# Proteoglycan 4 (PRG4) in Sus scrofa

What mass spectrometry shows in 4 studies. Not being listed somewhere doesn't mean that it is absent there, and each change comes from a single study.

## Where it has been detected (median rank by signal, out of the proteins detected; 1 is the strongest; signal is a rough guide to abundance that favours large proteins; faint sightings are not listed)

blood plasma: rank 160 of 1000 (1 study)
blood serum: rank 220 of 320 (1 study)
granulosa cells: rank 2000 of 3100 (1 study)

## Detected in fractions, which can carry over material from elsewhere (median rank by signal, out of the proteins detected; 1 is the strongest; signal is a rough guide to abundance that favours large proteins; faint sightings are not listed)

blood plasma, depleted of abundant proteins: rank 170 of 1100 (1 study)

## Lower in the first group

blood plasma of female Yorkshire pigs depleted of abundant proteins, 36 h into the experiment | abdominal sepsis with early APRV vs sham laparotomy | 1.9× (n=4)